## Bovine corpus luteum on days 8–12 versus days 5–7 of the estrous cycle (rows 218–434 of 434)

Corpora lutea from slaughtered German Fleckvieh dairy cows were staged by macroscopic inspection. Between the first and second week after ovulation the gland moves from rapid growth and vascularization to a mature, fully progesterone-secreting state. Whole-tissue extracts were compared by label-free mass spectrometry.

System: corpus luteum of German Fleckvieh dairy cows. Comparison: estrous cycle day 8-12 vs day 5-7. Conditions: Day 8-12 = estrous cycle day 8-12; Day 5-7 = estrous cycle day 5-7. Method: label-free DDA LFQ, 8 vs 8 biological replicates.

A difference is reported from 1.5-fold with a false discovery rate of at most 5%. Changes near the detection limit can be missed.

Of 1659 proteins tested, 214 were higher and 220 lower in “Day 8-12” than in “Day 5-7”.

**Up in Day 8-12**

| symbol | description | fold | replicates agreeing |
| --- | --- | --- | --- |
| GLO1 | Lactoylglutathione lyase | 2× | 8/8 |
| EFEMP1 | EGF containing fibulin extracellular matrix protein 1 | 2× | 6/6 |
| ACAT2 | Acetyl-CoA acetyltransferase 2 | 2× | 8/8 |
| CTSB | Cathepsin B | 2× | 8/8 |
| CTSD | Cathepsin D | 2× | 8/8 |
| HIBADH | 3-hydroxyisobutyrate dehydrogenase, mitochondrial | 2× | 8/8 |
| MCFD2 | Multiple coagulation factor deficiency 2, ER cargo receptor complex subunit | 2× | 6/6 |
| PRDX5 | Peroxiredoxin-5, mitochondrial | 2× | 8/8 |
| SNX2 | Sorting nexin-2 | 2× | 8/8 |
| PSME1 | Proteasome activator complex subunit 1 | 2× | 8/8 |
| ERG28 | Chromosome 14 open reading frame 1 ortholog | 2× | 4/4 |
| NDUFS6 | NADH dehydrogenase [ubiquinone] iron-sulfur protein 6, mitochondrial | 2× | 8/8 |
| SOD3 | Superoxide dismutase | 2× | 8/8 |
| BPNT1 | 3'(2'),5'-bisphosphate nucleotidase 1 | 1.9× | 7/7 |
| ACLY | ATP-citrate synthase | 1.9× | 8/8 |
| GLOD4 | GLOD4 protein | 1.9× | 8/8 |
| QDPR | Dihydropteridine reductase | 1.9× | 8/8 |
| ARFGAP3 | ADP-ribosylation factor GTPase-activating protein 3 | 1.9× | 8/8 |
| HSPA2 | Heat shock-related 70 kDa protein 2 | 1.9× | 8/8 |
| ISOC2 | Isochorismatase domain-containing protein 2 | 1.9× | 6/6 |
| ACAT1 | Acetyl-CoA acetyltransferase, mitochondrial | 1.9× | 8/8 |
| CLTB | Clathrin light chain B | 1.9× | 8/8 |
| BIN1 | Bridging integrator 1 | 1.9× | 7/7 |
| GMFB | Glia maturation factor beta | 1.9× | 7/7 |
| COX6A1 | Cytochrome c oxidase subunit 6A1, mitochondrial | 1.9× | 5/5 |
| GLRX | Glutaredoxin-1 | 1.9× | 8/8 |
| HSPA9 | Stress-70 protein, mitochondrial | 1.9× | 8/8 |
| LONP1 | Lon protease homolog, mitochondrial | 1.9× | 8/8 |
| IQGAP2 | IQ motif containing GTPase activating protein 2 | 1.9× | 7/7 |
| IMPA1 | Inositol monophosphatase 1 | 1.8× | 7/7 |
| IDI1 | isopentenyl-diphosphate Delta-isomerase | 1.8× | 8/8 |
| SSBP1 | Single-stranded DNA-binding protein, mitochondrial | 1.8× | 5/5 |
| TFG | TFG protein | 1.8× | 6/7 |
| TUFM | Elongation factor Tu, mitochondrial | 1.8× | 8/8 |
| PSMB9 | Proteasome subunit beta type-9 | 1.8× | 8/8 |
| GSTP1 | Glutathione S-transferase P | 1.8× | 8/8 |
| PDHA1 | Pyruvate dehydrogenase E1 component subunit alpha, somatic form, mitochondrial | 1.8× | 8/8 |
| NME1-1 | Nucleoside diphosphate kinase A 1 | 1.8× | 5/5 |
| ATP5F1D | ATP synthase F(1) complex subunit delta, mitochondrial | 1.8× | 7/7 |
| MDH2 | Malate dehydrogenase, mitochondrial | 1.8× | 8/8 |
| PTGES2 | Prostaglandin E synthase 2 | 1.8× | 7/7 |
| MVK | Mevalonate kinase | 1.8× | 7/8 |
| AK1 | Adenylate kinase isoenzyme 1 | 1.8× | 8/8 |
| AKR1A1 | Aldo-keto reductase family 1 member A1 | 1.8× | 8/8 |
| AKR1B1 | Aldo-keto reductase family 1 member B1 | 1.8× | 8/8 |
| PSAP | Prosaposin | 1.8× | 8/8 |
| LAMP1 | Lysosome-associated membrane glycoprotein 1 | 1.8× | 8/8 |
| LRPAP1 | LDL receptor related protein associated protein 1 | 1.8× | 7/8 |
| PSMB8 | Proteasome subunit beta type-8 | 1.7× | 6/6 |
| TIMM8A | Mitochondrial import inner membrane translocase subunit Tim8 A | 1.7× | 8/8 |
| EPHX2 | Epoxide hydrolase 2 | 1.7× | 8/8 |
| ALDH9A1 | 4-trimethylaminobutyraldehyde dehydrogenase | 1.7× | 8/8 |
| AAMDC | Mth938 domain-containing protein | 1.7× | 7/7 |
| GALM | Galactose mutarotase | 1.7× | 8/8 |
| NDUFV2 | NADH dehydrogenase [ubiquinone] flavoprotein 2, mitochondrial | 1.7× | 7/8 |
| GNS | N-acetylglucosamine-6-sulfatase | 1.7× | 8/8 |
| BLVRB | Flavin reductase (NADPH) | 1.7× | 7/8 |
| UQCRB | Cytochrome b-c1 complex subunit 7 | 1.7× | 8/8 |
| PGRMC1 | Membrane-associated progesterone receptor component 1 | 1.7× | 8/8 |
| PEA15 | Astrocytic phosphoprotein PEA-15 | 1.7× | 8/8 |
| ISCU | Iron-sulfur cluster assembly enzyme | 1.7× | 8/8 |
| ISOC1 | Isochorismatase domain-containing protein 1 | 1.7× | 8/8 |
| HADHA | enoyl-CoA hydratase | 1.7× | 8/8 |
| STBD1 | Starch binding domain 1 | 1.7× | 8/8 |
| CNP | 2',3'-cyclic-nucleotide 3'-phosphodiesterase | 1.7× | 7/7 |
| BCAM | Basal cell adhesion molecule | 1.7× | 8/8 |
| AK2 | Adenylate kinase 2, mitochondrial | 1.7× | 7/8 |
| PDHB | Pyruvate dehydrogenase E1 component subunit beta, mitochondrial | 1.7× | 8/8 |
| TIMM9 | Mitochondrial import inner membrane translocase subunit Tim9 | 1.7× | 7/7 |
| PLBD2 | Putative phospholipase B-like 2 | 1.7× | 8/8 |
| CNPY3 | Protein canopy homolog 3 | 1.7× | 8/8 |
| RGN | Regucalcin | 1.7× | 7/8 |
| NDUFS1 | NADH-ubiquinone oxidoreductase 75 kDa subunit, mitochondrial | 1.7× | 8/8 |
| KCTD12 | Potassium channel tetramerization domain containing 12 | 1.7× | 8/8 |
| CNPY4 | Protein canopy homolog 4 | 1.7× | 8/8 |
| SNX5 | Sorting nexin-5 | 1.7× | 7/7 |
| NDUFB9 | NADH dehydrogenase [ubiquinone] 1 beta subcomplex subunit 9 | 1.6× | 7/8 |
| CARHSP1 | Calcium regulated heat stable protein 1 | 1.6× | 7/8 |
| LZIC | Leucine zipper and CTNNBIP1 domain containing | 1.6× | 6/6 |
| COX6C | Cytochrome c oxidase subunit 6C | 1.6× | 8/8 |
| PRDX6 | Peroxiredoxin-6 | 1.6× | 8/8 |
| EPB41L2 | Erythrocyte membrane protein band 4.1 like 2 | 1.6× | 7/8 |
| ARPC5 | Actin-related protein 2/3 complex subunit 5 | 1.6× | 8/8 |
| GRPEL1 | GrpE protein homolog 1, mitochondrial | 1.6× | 8/8 |
| TIMP2 | Metalloproteinase inhibitor 2 | 1.6× | 7/8 |
| ACO2 | Aconitate hydratase, mitochondrial | 1.6× | 8/8 |
| UMPS | Uridine 5'-monophosphate synthase | 1.6× | 7/8 |
| DBI | Acyl-CoA-binding protein | 1.6× | 8/8 |
| CNPY2 | Canopy 2 homolog (Zebrafish) | 1.6× | 8/8 |
| RNASE4 | Ribonuclease 4 | 1.6× | 8/8 |
| AKR7A2 | Aldo-keto reductase family 7 member A2 | 1.6× | 7/8 |
| RANBP3 | RAN binding protein 3 | 1.6× | 4/4 |
| MESD | LRP chaperone MESD | 1.6× | 7/8 |
| HEBP1 | Heme-binding protein 1 | 1.6× | 8/8 |
| HINT1 | Adenosine 5'-monophosphoramidase HINT1 | 1.6× | 8/8 |
| TIMM13 | Mitochondrial import inner membrane translocase subunit | 1.6× | 7/7 |
| NAXE | NAD(P)H-hydrate epimerase | 1.5× | 8/8 |
| TOLLIP | Toll-interacting protein | 1.5× | 8/8 |
| SCARB2 | Scavenger receptor class B member 2 | 1.5× | 7/8 |
| TKT | Transketolase | 1.5× | 7/8 |
| NUCB1 | Nucleobindin-1 | 1.5× | 7/8 |
| PRKAR2B | cAMP-dependent protein kinase type II-beta regulatory subunit | 1.5× | 8/8 |
| PTGR1 | Prostaglandin reductase 1 | 1.5× | 8/8 |
| EWSR1 | EWS RNA binding protein 1 | 1.5× | 6/6 |
| ACADM | Medium-chain specific acyl-CoA dehydrogenase, mitochondrial | 1.5× | 7/7 |
| AIFM1 | Apoptosis inducing factor mitochondria associated 1 | 1.5× | 8/8 |

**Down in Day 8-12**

| symbol | protein name | fold | replicates agreeing |
| --- | --- | --- | --- |
| RPS9 | Small ribosomal subunit protein uS4 | 2× | 5/5 |
| EEF1A1 | Elongation factor 1-alpha 1 | 2× | 8/8 |
| RPL5 | Large ribosomal subunit protein uL18 | 2× | 7/8 |
| RPL26 | Large ribosomal subunit protein uL24 | 2× | 4/4 |
| GART | Trifunctional purine biosynthetic protein adenosine-3 | 1.9× | 7/7 |
| RACK1 | Small ribosomal subunit protein RACK1 | 1.9× | 8/8 |
| H4C9 | Histone H4 | 1.9× | 6/7 |
| RPS25 | Small ribosomal subunit protein eS25 | 1.9× | 4/4 |
| STMN1 | Stathmin | 1.9× | 7/7 |
| RPL9 | Large ribosomal subunit protein uL6 | 1.9× | 8/8 |
| SPARC | SPARC | 1.9× | 8/8 |
| RPS3 | Small ribosomal subunit protein uS3 | 1.9× | 8/8 |
| EIF3F | Eukaryotic translation initiation factor 3 subunit F | 1.9× | 8/8 |
| S100A10 | Protein S100-A10 | 1.9× | 8/8 |
| LARP1 | La ribonucleoprotein 1, translational regulator | 1.9× | 8/8 |
| STRAP | Serine-threonine kinase receptor-associated protein | 1.9× | 8/8 |
| DDX17 | RNA helicase | 1.9× | 8/8 |
| EIF5B | Eukaryotic translation initiation factor 5B | 1.9× | 2/2 |
| EIF3E | Eukaryotic translation initiation factor 3 subunit E | 1.9× | 6/6 |
| RBM39 | RNA binding motif protein 39 | 1.9× | 2/2 |
| EIF3M | Eukaryotic translation initiation factor 3 subunit M | 1.9× | 4/4 |
| CFH | Complement factor H | 1.9× | 8/8 |
| COPB1 | Coatomer subunit beta | 1.9× | 8/8 |
| C4A | Complement component 4A | 1.9× | 6/6 |
| C3 | Complement C3 | 1.9× | 8/8 |
| F1MZ96 | Ig-like domain-containing protein | 1.9× | 7/8 |
| PFKP | ATP-dependent 6-phosphofructokinase | 1.9× | 5/6 |
| RPL31 | Large ribosomal subunit protein eL31 | 1.9× | 6/6 |
| RPS3A | Small ribosomal subunit protein eS1 | 1.9× | 8/8 |
| HDAC1 | Histone deacetylase 1 | 1.9× | 6/6 |
| A2M | Alpha-2-macroglobulin | 1.9× | 8/8 |
| ITIH4 | Inter-alpha-trypsin inhibitor heavy chain H4 | 1.9× | 8/8 |
| NASP | Nuclear autoantigenic sperm protein | 1.9× | 7/7 |
| RPL27 | Large ribosomal subunit protein eL27 | 1.9× | 5/6 |
| RPL23A | Large ribosomal subunit protein uL23 | 1.9× | 6/6 |
| PTGIS | Prostacyclin synthase | 1.8× | 7/7 |
| SSR4 | Translocon-associated protein subunit delta | 1.8× | 7/7 |
| STT3A | Dolichyl-diphosphooligosaccharide--protein glycosyltransferase subunit STT3A | 1.8× | 4/4 |
| CFB | Complement factor B | 1.8× | 8/8 |
| COL6A1 | Collagen type VI alpha 1 chain | 1.8× | 8/8 |
| FN1 | Fibronectin | 1.8× | 8/8 |
| RPL11 | Large ribosomal subunit protein uL5 | 1.8× | 6/7 |
| RALB | Ras-related protein Ral-B | 1.8× | 6/6 |
| RPS14 | Ribosomal protein S14 | 1.8× | 7/7 |
| MIA3 | Transport and Golgi organization protein 1 homolog | 1.8× | 8/8 |
| EIF3I | Eukaryotic translation initiation factor 3 subunit I | 1.8× | 8/8 |
| RPL27A | Large ribosomal subunit protein uL15 | 1.8× | 3/3 |
| PAICS | Phosphoribosylaminoimidazole carboxylase, phosphoribosylaminoimidazole succinocarboxamide synthetase | 1.8× | 7/7 |
| ILF2 | Interleukin enhancer binding factor 2 | 1.8× | 7/7 |
| RPL37A | Large ribosomal subunit protein eL43 | 1.8× | 3/3 |
| GJA1 | Gap junction alpha-1 protein | 1.8× | 3/3 |
| C9 | Complement component C9 | 1.8× | 6/6 |
| RPS7 | Small ribosomal subunit protein eS7 | 1.8× | 8/8 |
| RPL12 | Large ribosomal subunit protein uL11 | 1.8× | 8/8 |
| COPB2 | Coatomer subunit beta' | 1.8× | 8/8 |
| ALDH18A1 | Delta-1-pyrroline-5-carboxylate synthase | 1.8× | 7/8 |
| DHRS1 | Dehydrogenase/reductase (SDR family) member 1 | 1.8× | 7/7 |
| GNAI3 | Guanine nucleotide-binding protein G(i) subunit alpha-3 | 1.7× | 4/4 |
| YBX1 | Y-box-binding protein 1 | 1.7× | 8/8 |
| SERPINA3-2 | Serpin A3-2 | 1.7× | 8/8 |
| TBC1D15 | TBC1 domain family member 15 | 1.7× | 2/2 |
| A0A3Q1LPG0 | Ig-like domain-containing protein | 1.7× | 7/7 |
| RPL18A | Large ribosomal subunit protein eL20 | 1.7× | 5/6 |
| RPS8 | Small ribosomal subunit protein eS8 | 1.7× | 7/8 |
| ANXA6 | Annexin A6 | 1.7× | 8/8 |
| FLNA | Filamin A | 1.6× | 8/8 |
| CLU | Clusterin | 1.6× | 5/5 |
| ASNS | Asparagine synthetase [glutamine-hydrolyzing] | 1.6× | 5/5 |
| ATP1B1 | Sodium/potassium-transporting ATPase subunit beta | 1.6× | 5/5 |
| TUBA1D | Tubulin alpha-1D chain | 1.6× | 5/5 |
| ADPGK | ADP-dependent glucokinase | 1.6× | 3/3 |
| PKM | Pyruvate kinase | 1.6× | 7/8 |
| EIF2S3 | Eukaryotic translation initiation factor 2 subunit 3 | 1.6× | 8/8 |
| ECPAS | Ecm29 proteasome adaptor and scaffold | 1.6× | 3/3 |
| TWF1 | Twinfilin-1 | 1.6× | 7/7 |
| WDR1 | WD repeat-containing protein 1 | 1.6× | 7/8 |
| PIN1 | Peptidyl-prolyl cis-trans isomerase NIMA-interacting 1 | 1.6× | 5/5 |
| APOA2 | Apolipoprotein A-II | 1.6× | 6/8 |
| EIF4A3 | Eukaryotic initiation factor 4A-III | 1.6× | 3/3 |
| TMPO | Thymopoietin | 1.6× | 8/8 |
| TMX2 | Thioredoxin-related transmembrane protein 2 | 1.6× | 2/2 |
| RPL22 | Large ribosomal subunit protein eL22 | 1.6× | 8/8 |
| YWHAH | 14-3-3 protein eta | 1.6× | 7/8 |
| NCL | Nucleolin | 1.6× | 8/8 |
| FSCN1 | Fascin | 1.6× | 7/8 |
| LGALS3BP | Galectin-3-binding protein | 1.6× | 8/8 |
| POR | NADPH--cytochrome P450 reductase | 1.6× | 8/8 |
| YKT6 | Synaptobrevin homolog YKT6 | 1.6× | 5/5 |
| RPSA | Small ribosomal subunit protein uS2 | 1.6× | 8/8 |
| TUBB5 | Tubulin beta-5 chain | 1.6× | 8/8 |
| ANXA2 | Annexin A2 | 1.6× | 8/8 |
| PPME1 | Protein phosphatase methylesterase 1 | 1.6× | 8/8 |
| DDX39B | Spliceosome RNA helicase DDX39B | 1.6× | 8/8 |
| CCT3 | T-complex protein 1 subunit gamma | 1.6× | 8/8 |
| APOH | Beta-2-glycoprotein 1 | 1.6× | 7/8 |
| GSPT1 | Eukaryotic peptide chain release factor GTP-binding subunit | 1.6× | 8/8 |
| ASPH | Aspartyl/asparaginyl beta-hydroxylase | 1.6× | 5/5 |
| COPZ1 | Coatomer subunit zeta-1 | 1.5× | 6/7 |
| RAB18 | Ras-related protein Rab-18 | 1.5× | 8/8 |
| TUBA1B | Tubulin alpha-1B chain | 1.5× | 8/8 |
| CCT4 | T-complex protein 1 subunit delta | 1.5× | 8/8 |
| CNBP | CCHC-type zinc finger nucleic acid binding protein | 1.5× | 8/8 |
| NES | Nestin | 1.5× | 7/8 |
| GNB2 | Guanine nucleotide-binding protein G(I)/G(S)/G(T) subunit beta-2 | 1.5× | 8/8 |
| SERPINA3-7 | Serpin A3-7 | 1.5× | 7/8 |
| PSMB5 | Proteasome subunit beta type-5 | 1.5× | 6/6 |
| DDX1 | ATP-dependent RNA helicase DDX1 | 1.5× | 8/8 |
| EIF3K | Eukaryotic translation initiation factor 3 subunit K | 1.5× | 7/7 |
| RPLP2 | Large ribosomal subunit protein P2 | 1.5× | 8/8 |
| TUBB4B | Tubulin beta-4B chain | 1.5× | 8/8 |
| LRPPRC | Leucine rich pentatricopeptide repeat containing | 1.5× | 7/8 |